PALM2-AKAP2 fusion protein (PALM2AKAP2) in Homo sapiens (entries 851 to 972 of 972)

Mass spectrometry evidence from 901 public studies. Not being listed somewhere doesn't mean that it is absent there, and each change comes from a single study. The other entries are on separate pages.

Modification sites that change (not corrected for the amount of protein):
S383 phosphorylation (Q9Y2D5): monkeypox virus infection (24 h) vs mock [human foreskin fibroblast HFF-1 cells]: 1.6-fold higher (n=5)
S383 phosphorylation (Q9Y2D5): activation for 15 min vs unstimulated [human Jurkat T cells]: 1.7-fold higher (n=3)
S383 phosphorylation (Q9Y2D5): activation for 6 h vs unstimulated [human Jurkat T cells]: 1.8-fold higher (n=3)
S383 phosphorylation (Q9Y2D5): activation for 18 h vs unstimulated [human Jurkat T cells]: 1.7-fold higher (n=3)
S383 phosphorylation (Q9Y2D5): 500 nM HSND80 (4 h) vs DMSO [human MDA-MB-231 breast cancer cells]: 2.4-fold lower (n=4)
S383 phosphorylation (Q9Y2D5): SCF (8 min) vs untreated [human skin-derived mast cells cultured from skin]: 4.7-fold higher (n=3)
S383 phosphorylation (Q9Y2D5): SCF (30 min) vs untreated [human skin-derived mast cells cultured from skin]: 5.2-fold higher (n=3)
S383 phosphorylation (Q9Y2D5): SCF (8 min) vs untreated [human skin-derived mast cells cultured from foreskin tissue]: 5.4-fold higher (n=3)
S383 phosphorylation (Q9Y2D5): SCF (30 min) vs untreated [human skin-derived mast cells cultured from foreskin tissue]: 5.2-fold higher (n=3)
S383 phosphorylation (Q9Y2D5): 8 days vs 0 min of differentiation [human pluripotent stem cells differentiating into cerebral organoids]: 1.4-fold lower (n=4)
S385 phosphorylation (Q9Y2D5): cisplatin for 24 h vs untreated, V5-CT45 cells [human OVCAR5 ovarian cancer cells]: 4.6-fold higher (n=4)
S393 phosphorylation (Q9Y2D5): erdafitinib-resistant vs parental [human JMSU1 bladder cancer cells]: 5.2-fold higher (n=3)
S443 phosphorylation (Q9Y2D5): USP7 inhibitor (2 h) vs untreated [human retinal pigment epithelial cells]: 1.6-fold higher (n=3)
S443 phosphorylation (Q9Y2D5): USP7 inhibitor (4 h) vs untreated [human retinal pigment epithelial cells]: 1.4-fold higher (n=2)
S443 phosphorylation (Q9Y2D5): okadaic acid vs untreated [human retinal pigment epithelial cells]: 4.3-fold higher (n=3)
S555 phosphorylation (Q9Y2D5): okadaic acid vs untreated [human retinal pigment epithelial cells]: 2.8-fold higher (n=3)
S606 phosphorylation (Q9Y2D5): 10% serum (10 min) vs untreated [human cardiac myocytes (HCM) in culture]: 3.1-fold higher (n=4)
S606 phosphorylation (Q9Y2D5): 10% serum (10 min) vs untreated [human DLD-1 cells]: 5.4-fold higher (n=4)
S606 phosphorylation (Q9Y2D5): MRTX1257 (24 h) vs DMSO [human NCI-H358 lung cancer cells]: 1.9-fold lower (n=4)
S606 phosphorylation (Q9Y2D5): MRTX1257 (72 h) vs DMSO [human NCI-H358 lung cancer cells]: 1.4-fold lower (n=4)
S606 phosphorylation (Q9Y2D5): 10% serum (10 min) vs untreated [human HaCaT cells]: 3.7-fold higher (n=4)
S606 phosphorylation (Q9Y2D5): 10% serum (10 min) vs untreated [human HepG2 cells]: 2.8-fold higher (n=4)
S606 phosphorylation (Q9Y2D5): 10% serum (10 min) vs untreated [human ML-1 cells]: 2.3-fold higher (n=4)
S606 phosphorylation (Q9Y2D5): SCF (8 min) vs untreated [human skin-derived mast cells cultured from skin]: quantified only in SCF 8 min (n=3)
S606 phosphorylation (Q9Y2D5): SCF (30 min) vs untreated [human skin-derived mast cells cultured from skin]: quantified only in SCF 30 min (n=3)
S606 phosphorylation (Q9Y2D5): SCF (8 min) vs untreated [human skin-derived mast cells cultured from foreskin tissue]: quantified only in SCF 8 min (n=3)
S606 phosphorylation (Q9Y2D5): SCF (30 min) vs untreated [human skin-derived mast cells cultured from foreskin tissue]: quantified only in SCF 30 min (n=3)
S624 phosphorylation (Q9Y2D5): 30 min anti-IgM stimulation vs unstimulated, both with DMSO solvent [human BL-2 Burkitt lymphoma cells]: 1.6-fold higher (n=2)
S624 phosphorylation (Q9Y2D5): MRTX1257 (24 h) vs DMSO [human NCI-H358 lung cancer cells]: 1.9-fold lower (n=4)
S624 phosphorylation (Q9Y2D5): MRTX1257 (72 h) vs DMSO [human NCI-H358 lung cancer cells]: 1.6-fold lower (n=4)
S624 phosphorylation (Q9Y2D5): advanced heart failure vs non-failing control [left ventricle myocardium of adult humans]: 2.3-fold higher (n=8)
S624 phosphorylation (Q9Y2D5): monkeypox virus infection (12 h) vs mock [human foreskin fibroblast HFF-1 cells]: 1.6-fold higher (n=5)
S624 phosphorylation (Q9Y2D5): monkeypox virus infection (24 h) vs mock [human foreskin fibroblast HFF-1 cells]: 2.8-fold higher (n=5)
S624 phosphorylation (Q9Y2D5): activation for 6 h vs unstimulated [human Jurkat T cells]: 2.3-fold higher (n=3)
S624 phosphorylation (Q9Y2D5): activation for 18 h vs unstimulated [human Jurkat T cells]: 1.9-fold higher (n=3)
S624 phosphorylation (Q9Y2D5): 500 nM HSND80 (4 h) vs DMSO [human MDA-MB-231 breast cancer cells]: 1.9-fold lower (n=4)
S624 phosphorylation (Q9Y2D5): z-VAD-FMK added to carfilzomib vs carfilzomib alone [human MM.1S multiple myeloma cells]: 1.8-fold higher (n=3)
S624 phosphorylation (Q9Y2D5): lapatinib (24 h) vs DMSO [human OE19 oesophageal adenocarcinoma cells]: 2.4-fold lower (n=3)
S624 phosphorylation (Q9Y2D5): cisplatin for 24 h vs untreated, V5-CT45 cells [human OVCAR5 ovarian cancer cells]: 1.9-fold higher (n=4)
S624 phosphorylation (Q9Y2D5): USP7 inhibitor (4 h) vs untreated [human retinal pigment epithelial cells]: 1.4-fold higher (n=2)
S624 phosphorylation (Q9Y2D5): okadaic acid vs untreated [human retinal pigment epithelial cells]: 1.4-fold higher (n=3)
S624 phosphorylation (Q9Y2D5): DYRK1B-SFB overexpression (doxycycline, 36 h) vs DYRK1B control line [human RPE1 epithelial cells]: 1.4-fold higher (n=2)
S624 phosphorylation (Q9Y2D5): 2 µM rosiglitazone vs solvent control [differentiated human SGBS adipocytes at day 12]: 1.6-fold lower (n=4)
S624 phosphorylation (Q9Y2D5): SCF (8 min) vs untreated [human skin-derived mast cells cultured from skin]: 2-fold higher (n=3)
S624 phosphorylation (Q9Y2D5): SCF (30 min) vs untreated [human skin-derived mast cells cultured from skin]: 3.9-fold higher (n=3)
S624 phosphorylation (Q9Y2D5): SCF (8 min) vs untreated [human skin-derived mast cells cultured from foreskin tissue]: 2-fold higher (n=3)
S624 phosphorylation (Q9Y2D5): SCF (30 min) vs untreated [human skin-derived mast cells cultured from foreskin tissue]: 3.9-fold higher (n=3)
S624 phosphorylation (Q9Y2D5): 4 days vs 0 min of differentiation [human pluripotent stem cells differentiating into cerebral organoids]: 1.4-fold lower (n=4)
S624 phosphorylation (Q9Y2D5): 8 days vs 0 min of differentiation [human pluripotent stem cells differentiating into cerebral organoids]: 1.5-fold lower (n=4)
S624 phosphorylation (Q9Y2D5): lipid-tethered Siglec-9 glycopolypeptide vs vehicle, both with LPS for 5 min [CMAS knockout THP-1 macrophages stimulated with LPS]: 1.7-fold higher (n=3)
S632 phosphorylation (Q9Y2D5): 30 min anti-IgM stimulation vs unstimulated, both with DMSO solvent [human BL-2 Burkitt lymphoma cells]: 1.8-fold higher (n=2)
S632 phosphorylation (Q9Y2D5): USP7 inhibitor (4 h) vs untreated [human retinal pigment epithelial cells]: 1.4-fold higher (n=2)
S632 phosphorylation (Q9Y2D5): okadaic acid vs untreated [human retinal pigment epithelial cells]: 4.3-fold higher (n=3)
S636 phosphorylation (Q9Y2D5): okadaic acid vs untreated [human retinal pigment epithelial cells]: 1.8-fold higher (n=3)
S692 phosphorylation (Q9Y2D5): DYRK1A(WT)-SFB overexpression vs parental [human RPE-1 retinal pigment epithelial cells]: 1.5-fold higher (n=4)
S696 phosphorylation (Q9Y2D5): 10% serum (10 min) vs untreated [human cardiac myocytes (HCM) in culture]: 2.4-fold higher (n=4)
S696 phosphorylation (Q9Y2D5): 10% serum (10 min) vs untreated [human DLD-1 cells]: 7.6-fold higher (n=4)
S696 phosphorylation (Q9Y2D5): okadaic acid vs untreated [human retinal pigment epithelial cells]: 1.4-fold higher (n=3)
S862 phosphorylation (Q9Y2D5): SARS-CoV-2 infection (24 h) vs mock [human A549-ACE2 cells]: 1.7-fold higher (n=3)
S862 phosphorylation (Q9Y2D5): 10% serum (10 min) vs untreated [human BT-474 cells]: 3.3-fold higher (n=4)
S862 phosphorylation (Q9Y2D5): monkeypox virus infection (24 h) vs mock [human foreskin fibroblast HFF-1 cells]: 1.8-fold higher (n=5)
S862 phosphorylation (Q9Y2D5): cisplatin for 24 h vs untreated, V5-CT45 cells [human OVCAR5 ovarian cancer cells]: 1.8-fold lower (n=4)
S862 phosphorylation (Q9Y2D5): SCF (30 min) vs untreated [human skin-derived mast cells cultured from skin]: 2.6-fold higher (n=3)
S862 phosphorylation (Q9Y2D5): SCF (30 min) vs untreated [human skin-derived mast cells cultured from foreskin tissue]: 2.6-fold higher (n=3)
S933 phosphorylation (Q9Y2D5): okadaic acid vs untreated [human retinal pigment epithelial cells]: 2.8-fold higher (n=3)
S951 phosphorylation (Q9Y2D5): hypoxia and glucose deprivation vs normoxia and glucose-replete [human 5637 bladder cancer cells]: 2.6-fold higher (n=3)
S951 phosphorylation (Q9Y2D5): 30 min anti-IgM stimulation vs unstimulated, both with DMSO solvent [human BL-2 Burkitt lymphoma cells]: 1.5-fold higher (n=2)
S951 phosphorylation (Q9Y2D5): 10% serum (10 min) vs untreated [human cardiac myocytes (HCM) in culture]: 1.5-fold higher (n=4)
S951 phosphorylation (Q9Y2D5): 10% serum (10 min) vs untreated [human DLD-1 cells]: 2.9-fold higher (n=4)
S951 phosphorylation (Q9Y2D5): osimertinib-resistant AZR3 vs sensitive parental, both treated with 50 nM osimertinib for 1 h [human H1975 lung adenocarcinoma cells]: 1.7-fold higher (n=3)
S951 phosphorylation (Q9Y2D5): MRTX1257 (24 h) vs DMSO [human NCI-H358 lung cancer cells]: 1.7-fold lower (n=4)
S951 phosphorylation (Q9Y2D5): 10% serum (10 min) vs untreated [human HaCaT cells]: 1.6-fold higher (n=4)
S951 phosphorylation (Q9Y2D5): Salmonella infection (30 min) vs uninfected [human HCT116 cells]: 1.9-fold higher (n=3)
S951 phosphorylation (Q9Y2D5): 10% serum (10 min) vs untreated [human HepG2 cells]: 1.8-fold higher (n=4)
S951 phosphorylation (Q9Y2D5): 10% serum (10 min) vs untreated [human ML-1 cells]: 1.5-fold higher (n=4)
S951 phosphorylation (Q9Y2D5): USP7 inhibitor (4 h) vs untreated [human retinal pigment epithelial cells]: 1.5-fold higher (n=2)
S951 phosphorylation (Q9Y2D5): okadaic acid vs untreated [human retinal pigment epithelial cells]: 1.5-fold higher (n=3)
S951 phosphorylation (Q9Y2D5): DYRK1B-SFB overexpression (doxycycline, 36 h) vs DYRK1B control line [human RPE1 epithelial cells]: 1.6-fold higher (n=2)
S951 phosphorylation (Q9Y2D5): DYRK1A(WT)-SFB overexpression vs parental [human RPE-1 retinal pigment epithelial cells]: 1.3-fold higher (n=4)
S951 phosphorylation (Q9Y2D5): 2 µM rosiglitazone vs solvent control [differentiated human SGBS adipocytes at day 12]: 2.1-fold higher (n=4)
S951 phosphorylation (Q9Y2D5): SCF (8 min) vs untreated [human skin-derived mast cells cultured from skin]: 2.7-fold higher (n=3)
S951 phosphorylation (Q9Y2D5): SCF (30 min) vs untreated [human skin-derived mast cells cultured from skin]: 3.6-fold higher (n=3)
S951 phosphorylation (Q9Y2D5): SCF (8 min) vs untreated [human skin-derived mast cells cultured from foreskin tissue]: 2.7-fold higher (n=3)
S951 phosphorylation (Q9Y2D5): SCF (30 min) vs untreated [human skin-derived mast cells cultured from foreskin tissue]: 3.6-fold higher (n=3)
S979 phosphorylation (Q9Y2D5): hypoxia and glucose deprivation vs normoxia and glucose-replete [human 5637 bladder cancer cells]: 2.9-fold lower (n=3)
S979 phosphorylation (Q9Y2D5): 30 min anti-IgM stimulation vs unstimulated, both with DMSO solvent [human BL-2 Burkitt lymphoma cells]: 1.5-fold higher (n=2)
S979 phosphorylation (Q9Y2D5): 10% serum (10 min) vs untreated [human cardiac myocytes (HCM) in culture]: 3.1-fold higher (n=4)
S979 phosphorylation (Q9Y2D5): VEGFA (5 min) vs untreated [human coronary artery endothelial cells in culture]: 3.7-fold higher (n=4)
S979 phosphorylation (Q9Y2D5): 10% serum (10 min) vs untreated [human DLD-1 cells]: 2.6-fold higher (n=4)
S979 phosphorylation (Q9Y2D5): MRTX1257 (24 h) vs DMSO [human NCI-H358 lung cancer cells]: 1.9-fold lower (n=4)
S979 phosphorylation (Q9Y2D5): 10% serum (10 min) vs untreated [human HaCaT cells]: 2.2-fold higher (n=4)
S979 phosphorylation (Q9Y2D5): 10% serum (10 min) vs untreated [human HepG2 cells]: 1.8-fold higher (n=4)
S979 phosphorylation (Q9Y2D5): monkeypox virus infection (12 h) vs mock [human foreskin fibroblast HFF-1 cells]: 1.8-fold higher (n=5)
S979 phosphorylation (Q9Y2D5): monkeypox virus infection (24 h) vs mock [human foreskin fibroblast HFF-1 cells]: 2-fold higher (n=5)
S979 phosphorylation (Q9Y2D5): activation for 15 min vs unstimulated [human Jurkat T cells]: 3.8-fold higher (n=3)
S979 phosphorylation (Q9Y2D5): activation for 6 h vs unstimulated [human Jurkat T cells]: 3.9-fold higher (n=3)
S979 phosphorylation (Q9Y2D5): activation for 18 h vs unstimulated [human Jurkat T cells]: 2.1-fold higher (n=3)
S979 phosphorylation (Q9Y2D5): 10% serum (10 min) vs untreated [human ML-1 cells]: 2.2-fold higher (n=4)
S979 phosphorylation (Q9Y2D5): z-VAD-FMK added to carfilzomib vs carfilzomib alone [human MM.1S multiple myeloma cells]: 28-fold lower (n=3)
S979 phosphorylation (Q9Y2D5): cisplatin for 24 h vs untreated, V5-CT45 cells [human OVCAR5 ovarian cancer cells]: 2.2-fold higher (n=4)
S979 phosphorylation (Q9Y2D5): brigatinib (2.5 µM, 24 h) vs untreated [human OVCAR-8 ovarian cancer cells]: 2-fold lower (n=3)
S979 phosphorylation (Q9Y2D5): USP7 inhibitor (2 h) vs untreated [human retinal pigment epithelial cells]: 1.9-fold higher (n=3)
S979 phosphorylation (Q9Y2D5): USP7 inhibitor (4 h) vs untreated [human retinal pigment epithelial cells]: 1.5-fold higher (n=2)
S979 phosphorylation (Q9Y2D5): okadaic acid vs untreated [human retinal pigment epithelial cells]: 2.6-fold higher (n=3)
S979 phosphorylation (Q9Y2D5): differentiated adipocytes (solvent) vs preadipocytes [differentiated human SGBS adipocytes at day 12 vs human SGBS preadipocytes]: quantified only in preadipocytes (n=4)
S979 phosphorylation (Q9Y2D5): SCF (8 min) vs untreated [human skin-derived mast cells cultured from skin]: 7.4-fold higher (n=3)
S979 phosphorylation (Q9Y2D5): SCF (30 min) vs untreated [human skin-derived mast cells cultured from skin]: 7.5-fold higher (n=3)
S979 phosphorylation (Q9Y2D5): SCF (8 min) vs untreated [human skin-derived mast cells cultured from foreskin tissue]: 7.4-fold higher (n=3)
S979 phosphorylation (Q9Y2D5): SCF (30 min) vs untreated [human skin-derived mast cells cultured from foreskin tissue]: 7.5-fold higher (n=3)
S979 phosphorylation (Q9Y2D5): 1 day vs 0 min of differentiation [human pluripotent stem cells differentiating into cerebral organoids]: 1.3-fold lower (n=4)
S979 phosphorylation (Q9Y2D5): 4 days vs 0 min of differentiation [human pluripotent stem cells differentiating into cerebral organoids]: 1.5-fold lower (n=4)
S979 phosphorylation (Q9Y2D5): 8 days vs 0 min of differentiation [human pluripotent stem cells differentiating into cerebral organoids]: 1.6-fold lower (n=4)
S979 phosphorylation (Q9Y2D5): hypoxia and glucose deprivation vs normoxia and glucose-replete [human T24 bladder cancer cells]: 2.5-fold lower (n=3)
S979 phosphorylation (Q9Y2D5): trametinib (1 µM, 2 h) vs DMSO [human WM239a melanoma cells stably expressing BRAF V600E]: 7.9-fold lower (n=4)
T1011 phosphorylation (Q9Y2D5): 10% serum (10 min) vs untreated [human cardiac myocytes (HCM) in culture]: 240-fold higher (n=4)
T1011 phosphorylation (Q9Y2D5): okadaic acid vs untreated [human retinal pigment epithelial cells]: 1.3-fold lower (n=3)
T1011 phosphorylation (Q9Y2D5): 4 days vs 0 min of differentiation [human pluripotent stem cells differentiating into cerebral organoids]: 1.5-fold lower (n=4)
T1011 phosphorylation (Q9Y2D5): 8 days vs 0 min of differentiation [human pluripotent stem cells differentiating into cerebral organoids]: 1.8-fold lower (n=4)
T630 phosphorylation (Q9Y2D5): USP7 inhibitor (4 h) vs untreated [human retinal pigment epithelial cells]: 1.3-fold higher (n=2)
T630 phosphorylation (Q9Y2D5): okadaic acid vs untreated [human retinal pigment epithelial cells]: 2.3-fold higher (n=3)
T698 phosphorylation (Q9Y2D5): 10% serum (10 min) vs untreated [human DLD-1 cells]: 16-fold lower (n=4)
T949 phosphorylation (Q9Y2D5): DYRK1A(WT)-SFB overexpression vs parental [human RPE-1 retinal pigment epithelial cells]: 1.4-fold higher (n=4)